## Glucose-6-phosphatase 3 (G6pc3), Rattus norvegicus

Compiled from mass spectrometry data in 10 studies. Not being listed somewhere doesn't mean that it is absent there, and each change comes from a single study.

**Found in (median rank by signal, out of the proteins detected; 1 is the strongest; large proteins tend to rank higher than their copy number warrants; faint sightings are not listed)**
- INS-1E cells; #2000 of 10000 (1 study)
- NR8383 cells; #2100 of 6000 (1 study)
- bone marrow mesenchymal stromal cells; #3000 of 7300 (1 study)
- RCS cells; #2200 of 3400 (1 study)
- spinal cord; #2700 of 4600 (2 studies, 1600 to 3700)
- heart; #2800 of 4600 (1 study)
- atrial cardiomyocytes; #2800 of 4400 (1 study)
- brain; #3700 of 5700 (2 studies, 1900 to 5500)

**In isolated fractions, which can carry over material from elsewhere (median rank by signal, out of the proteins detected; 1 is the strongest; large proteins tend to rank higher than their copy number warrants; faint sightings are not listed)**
- INS-1E cells, membranes; #930 of 9300 (1 study)

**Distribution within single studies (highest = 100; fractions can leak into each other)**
- fractions of INS-1E cells: membranes 100, whole 43, nucleus 23

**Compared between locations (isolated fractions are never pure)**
- Rattus norvegicus INS-1E cells; membrane fraction vs total lysate: 2-fold higher (n=3)
- Rattus norvegicus INS-1E cells; nucleus vs total lysate: 1.9-fold lower (n=3)